== 2'-O-Methylguanosine ==

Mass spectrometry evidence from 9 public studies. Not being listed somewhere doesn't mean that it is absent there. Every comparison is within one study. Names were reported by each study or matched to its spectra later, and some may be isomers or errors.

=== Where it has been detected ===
* blood serum (Homo sapiens); 1 study
* jejunum lumen (Homo sapiens); 1 study
* feces (Homo sapiens); 1 study
* esophagus (Homo sapiens); 1 study
* urine (Homo sapiens); 1 study
* cultured cells (Methanococcus maripaludis); 1 study
* leaf (Oryza sativa); 1 study
* rumen fluid (Ovis aries); 1 study
* cultured cells (Thermococcus kodakarensis); 1 study
* cultured cells (Thermococcus sp. AM4); 1 study

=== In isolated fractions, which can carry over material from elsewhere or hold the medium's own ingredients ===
* cultured cells, culture medium (Eggerthella lenta); 1 study
* cultured cells, mRNA-enriched RNA (Thermococcus sp. AM4); 1 study

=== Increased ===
* esophageal mucosa tissue from people with or without esophageal squamous cell carcinoma; early stage ESCC tumour vs normal tissue: 2x (n=16)

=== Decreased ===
* feces of infants and young children; age 2 months vs birth: 2.8x (n=40)
* feces of infants and young children; age 6 months vs birth: 3.5x (n=40)
* feces of infants and young children; age 24 months vs birth: 5.8x (n=40)